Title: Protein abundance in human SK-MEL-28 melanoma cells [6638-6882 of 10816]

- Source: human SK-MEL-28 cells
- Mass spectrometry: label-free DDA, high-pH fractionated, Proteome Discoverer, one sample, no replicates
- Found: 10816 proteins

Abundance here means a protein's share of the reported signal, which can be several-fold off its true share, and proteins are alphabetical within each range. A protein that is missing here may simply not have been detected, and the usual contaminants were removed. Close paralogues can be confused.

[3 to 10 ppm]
ATP-binding cassette sub-family C member 2 (ABCC2); Ankyrin repeat and BTB/POZ domain-containing protein 2 (ABTB2); Double-stranded RNA-specific editase 1 (ADARB1); Manganese-dependent ADP-ribose/CDP-alcohol diphosphatase (ADPRM); Actin filament-associated protein 1-like 1 (AFAP1L1); AFG1-like ATPase (AFG1L); Retinal dehydrogenase 2 (ALDH1A2); AP-1 complex subunit sigma-3 (AP1S3); AP-3 complex subunit sigma-2 (AP3S2); DNA-(apurinic or apyrimidinic site) endonuclease 2 (APEX2); Rho GTPase-activating protein 32 (ARHGAP32); Rho GTPase-activating protein 8 (ARHGAP8); Arf-GAP with SH3 domain, ANK repeat and PH domain-containing protein 3 (ASAP3); Histone chaperone ASF1B (ASF1B); ATPase family AAA domain-containing protein 5 (ATAD5); Alpha-tubulin N-acetyltransferase 1 (ATAT1); Cyclic AMP-dependent transcription factor ATF-6 beta (ATF6B); Autophagy-related protein 13 (ATG13); Copper-transporting ATPase 2 (ATP7B); N-acetyllactosaminide beta-1,3-N-acetylglucosaminyltransferase 2 (B3GNT2); Beta-1,4-galactosyltransferase 5 (B4GALT5); BBSome complex member BBS7 (BBS7); BCLAF1 and THRAP3 family member 3 (BCLAF3); BET1 homolog (BET1); BCL2/adenovirus E1B 19 kDa protein-interacting protein 2 (BNIP2); Membrane protein BRI3 (BRI3).
Bromodomain and WD repeat-containing protein 1 (BRWD1); Protein C19orf12 (C19orf12); Uncharacterized protein C2orf72 (C2orf72); Cell adhesion molecule 4 (CADM4); Calmodulin-like protein 4 (CALML4); Calcium/calmodulin-dependent protein kinase type 1 (CAMK1); Coiled-coil domain-containing protein 174 (CCDC174); Coiled-coil domain-containing protein 71L (CCDC71L); Macrosialin (CD68); M-phase inducer phosphatase 2 (CDC25B); Serine/threonine-protein kinase MRCK gamma (CDC42BPG); Cdc42 effector protein 1 (CDC42EP1); Centromere protein I (CENPI); Centromere protein Q (CENPQ); Centrosomal protein of 164 kDa (CEP164); E3 ubiquitin-protein ligase CHFR (CHFR); Chondroitin sulfate synthase 1 (CHSY1); Cyclin-dependent kinases regulatory subunit 1 (CKS1B); COX assembly mitochondrial protein 2 homolog (CMC2); Metal transporter CNNM4 (CNNM4); Collagen alpha-1(XI) chain (COL11A1); Collagen alpha-2(I) chain (COL1A2); Coatomer subunit zeta-2 (COPZ2); Copine-2 (CPNE2); Cysteine-rich motor neuron 1 protein (CRIM1); CREB-regulated transcription coactivator 3 (CRTC3).
CUE domain-containing protein 1 (CUEDC1); Plasma membrane ascorbate-dependent reductase CYBRD1 (CYBRD1); Ubiquitin carboxyl-terminal hydrolase CYLD (CYLD); Diacylglycerol kinase alpha (DGKA); ATP synthase subunit s, mitochondrial (DMAC2L); DnaJ homolog subfamily C member 25 (DNAJC25); Protein DPCD (DPCD); Diphthine methyltransferase (DPH7); Protein C-mannosyl-transferase DPY19L3 (DPY19L3); tRNA-uridine aminocarboxypropyltransferase 2 (DTWD2); Segment polarity protein dishevelled homolog DVL-1 (DVL1); Dymeclin (DYM); Elongator complex protein 5 (ELP5); Enhancer of polycomb homolog 1 (EPC1); Ephrin type-B receptor 3 (EPHB3); Epsin-2 (EPN2); Glutamate-rich protein 1 (ERICH1); N-acetyltransferase ESCO2 (ESCO2); Steroid hormone receptor ERR1 (ESRRA); Protein EVI2B (EVI2B); Envoplakin (EVPL); Nuclease EXOG, mitochondrial (EXOG); Exostosin-like 2 (EXTL2); Protein phosphatase EYA4 (EYA4); Protein FAM219A (FAM219A); Fanconi anemia group G protein (FANCG).
Tumor necrosis factor receptor superfamily member 6 (FAS); Probable fibrosin-1 (FBRS); F-box/LRR-repeat protein 15 (FBXL15); F-box only protein 21 (FBXO21); F-box/WD repeat-containing protein 5 (FBXW5); F-box/WD repeat-containing protein 9 (FBXW9); FHF complex subunit HOOK-interacting protein 2B (FHIP2B); FLYWCH-type zinc finger-containing protein 1 (FLYWCH1); Forkhead box protein J3 (FOXJ3); Furin (FURIN); Polypeptide N-acetylgalactosaminyltransferase 10 (GALNT10); Polypeptide N-acetylgalactosaminyltransferase 5 (GALNT5); GAS2-like protein 1 (GAS2L1); Beta-1,3-galactosyl-O-glycosyl-glycoprotein beta-1,6-N-acetylglucosaminyltransferase 3 (GCNT3); Glutamate dehydrogenase 2, mitochondrial (GLUD2); Guanine nucleotide-binding protein G(I)/G(S)/G(O) subunit gamma-10 (GNG10); Glypican-1 (GPC1); E3 ubiquitin-protein ligase HACE1 (HACE1); Host cell factor 2 (HCFC2); Histone deacetylase 5 (HDAC5); Histone deacetylase 7 (HDAC7); Gamma-interferon-inducible lysosomal thiol reductase (IFI30); Alpha-internexin (INA); INO80 complex subunit B (INO80B); Inter-alpha-trypsin inhibitor heavy chain H5 (ITIH5); Kelch repeat and BTB domain-containing protein 2 (KBTBD2).
Lysine-specific demethylase 4B (KDM4B); LINE-1 retrotransposable element ORF1 protein (L1RE1); Laminin subunit beta-3 (LAMB3); Leukocyte receptor cluster member 1 (LENG1); Leucine-rich repeat-containing protein 1 (LRRC1); Lumican (LUM); Mitotic spindle assembly checkpoint protein MAD2B (MAD2L2); Mitogen-activated protein kinase kinase kinase 1 (MAP3K1); Mitogen-activated protein kinase-binding protein 1 (MAPKBP1); Mannan-binding lectin serine protease 1 (MASP1); MAU2 chromatid cohesion factor homolog (MAU2); DNA helicase MCM8 (MCM8); Mediator of RNA polymerase II transcription subunit 21 (MED21); [F-actin]-monooxygenase MICAL2 (MICAL2); Methylmalonic aciduria type A protein, mitochondrial (MMAA); Cobalamin trafficking protein CblD (MMADHC); Interstitial collagenase (MMP1); Molybdenum cofactor biosynthesis protein 1 (MOCS1); MAGUK p55 subfamily member 2 (MPP2); MAGUK p55 subfamily member 7 (MPP7); Methenyltetrahydrofolate synthase domain-containing protein (MTHFSD); Mitochondrial nucleoid-associated protein 1 (MTNAP1); Neuron navigator 3 (NAV3); F-box only protein 50 (NCCRP1); NADH dehydrogenase (ubiquinone) complex I, assembly factor 6 (NDUFAF6); Nuclear factor of activated T-cells, cytoplasmic 3 (NFATC3).
Nuclear transcription factor Y subunit beta (NFYB); NF-kappa-B inhibitor-interacting Ras-like protein 1 (NKIRAS1); Neurogenic locus notch homolog protein 3 (NOTCH3); tRNA (cytosine(72)-C(5))-methyltransferase NSUN6 (NSUN6); FMR1-interacting protein NUFIP1 (NUFIP1); Out at first protein homolog (OAF); Occludin (OCLN); Oxysterol-binding protein-related protein 10 (OSBPL10); Oxysterol-binding protein-related protein 7 (OSBPL7); PAN2-PAN3 deadenylation complex subunit PAN3 (PAN3); Presenilin-associated rhomboid-like protein, mitochondrial (PARL); Protocadherin gamma-C3 (PCDHGC3); Polycomb group RING finger protein 2 (PCGF2); Neuroendocrine convertase 2 (PCSK2); Phosducin-like protein (PDCL); PHD finger protein 21A (PHF21A); Pleckstrin homology-like domain family A member 1 (PHLDA1); PRKCA-binding protein (PICK1); Phosphatidylinositol N-acetylglucosaminyltransferase subunit H (PIGH); Phospholipase A1 member A (PLA1A); 1-phosphatidylinositol 4,5-bisphosphate phosphodiesterase delta-1 (PLCD1); DNA polymerase epsilon subunit 2 (POLE2); DNA polymerase subunit gamma-2 (POLG2); DNA polymerase eta (POLH); Prominin-2 (PROM2); Protein-tyrosine kinase 2-beta (PTK2B).
Prothymosin alpha (PTMA); Phosphatidylglycerophosphatase and protein-tyrosine phosphatase 1 (PTPMT1); R3H domain-containing protein 4 (R3HDM4); Ras-related protein Rab-31 (RAB31); Ras-related protein Rab-3A (RAB3A); DNA repair protein RAD51 homolog 1 (RAD51); RNA guanine-N7 methyltransferase activating subunit (RAMAC); Rap1 GTPase-activating protein 1 (RAP1GAP); RNA-binding protein 38 (RBM38); Reticulophagy regulator 2 (RETREG2); Raftlin (RFTN1); E3 ubiquitin-protein ligase RFWD3 (RFWD3); RPA-interacting protein (RPAIN); Small ribosomal subunit protein eS4, Y isoform 1 (RPS4Y1); Ribosomal protein S6 kinase alpha-4 (RPS6KA4); Specifically androgen-regulated gene protein (SARG); Protein transport protein Sec61 subunit gamma (SEC61G); Selenoprotein F (SELENOF); Histone-lysine N-methyltransferase SETMAR (SETMAR); Sideroflexin-4 (SFXN4); SH3 domain-binding protein 2 (SH3BP2); SH3 domain-containing protein 19 (SH3D19); SH3 and PX domain-containing protein 2A (SH3PXD2A); SHC-transforming protein 4 (SHC4); Ski-like protein (SKIL); Sodium/potassium/calcium exchanger 5 (SLC24A5).
Solute carrier family 25 member 35 (SLC25A35); Long-chain fatty acid transport protein 2 (SLC27A2); UDP-galactose translocator (SLC35A2); Sodium-coupled neutral amino acid transporter 7 (SLC38A7); Choline transporter-like protein 3 (SLC44A3); Sodium- and chloride-dependent taurine transporter (SLC6A6); Small integral membrane protein 20 (SMIM20); E3 ubiquitin-protein ligase SMURF2 (SMURF2); Sorting nexin-19 (SNX19); Sorting nexin-29 (SNX29); Kunitz-type protease inhibitor 1 (SPINT1); Sterol regulatory element-binding protein 2 (SREBF2); Protein phosphatase Slingshot homolog 2 (SSH2); START domain-containing protein 10 (STARD10); StAR-related lipid transfer protein 13 (STARD13); Transcription factor SPT20 homolog (SUPT20H); TGF-beta-activated kinase 1 and MAP3K7-binding protein 3 (TAB3); Tectonin beta-propeller repeat-containing protein 2 (TECPR2); Transforming growth factor-beta-induced protein ig-h3 (TGFBI); Peroxynitrite isomerase THAP4 (THAP4); Mitochondrial import inner membrane translocase subunit Tim17-A (TIMM17A); Mitochondrial import inner membrane translocase subunit Tim17-B (TIMM17B); Transducin-like enhancer protein 1 (TLE1); TM2 domain-containing protein 1 (TM2D1); Thiol S-methyltransferase TMT1B (TMT1B); Protein O-mannosyl-transferase TMTC2 (TMTC2).
Tumor protein p73 (TP73); Trophoblast glycoprotein (TPBG); Tripartite motif-containing protein 14 (TRIM14); Tripartite motif-containing protein 29 (TRIM29); Tripartite motif-containing protein 72 (TRIM72); E3 ubiquitin-protein ligase TRIM9 (TRIM9); Zinc finger transcription factor Trps1 (TRPS1); Transient receptor potential cation channel subfamily V member 4 (TRPV4); tRNA-splicing endonuclease subunit Sen54 (TSEN54); Tetraspanin-10 (TSPAN10); Thiosulfate:glutathione sulfurtransferase (TSTD1); Tetratricopeptide repeat protein 39A (TTC39A); Tubulin monoglutamylase TTLL4 (TTLL4); Thioredoxin domain-containing protein 15 (TXNDC15); Tyrosine-protein kinase receptor TYRO3 (TYRO3); Ubiquitin domain-containing protein 2 (UBTD2); Protein unc-119 homolog A (UNC119); Actin-binding protein WASF1 (WASF1); GATOR2 complex protein WDR24 (WDR24); WD and tetratricopeptide repeats protein 1 (WDTC1); Protein wntless homolog (WLS); YEATS domain-containing protein 4 (YEATS4); Ubiquitin thioesterase OTU1 (YOD1); Protein archease (ZBTB8OS); Zinc finger CCCH domain-containing protein 8 (ZC3H8); Palmitoyltransferase ZDHHC20 (ZDHHC20).
Zinc finger homeobox protein 4 (ZFHX4); Zinc finger FYVE domain-containing protein 9 (ZFYVE9); Zinc finger matrin-type protein 3 (ZMAT3); Zinc finger MIZ domain-containing protein 2 (ZMIZ2); Zinc finger protein 136 (ZNF136); Zinc finger protein 185 (ZNF185); Zinc finger protein 317 (ZNF317); Zinc finger protein 460 (ZNF460); Zinc finger protein 580 (ZNF580); Zinc finger protein 770 (ZNF770); Zinc finger and SCAN domain-containing protein 21 (ZSCAN21).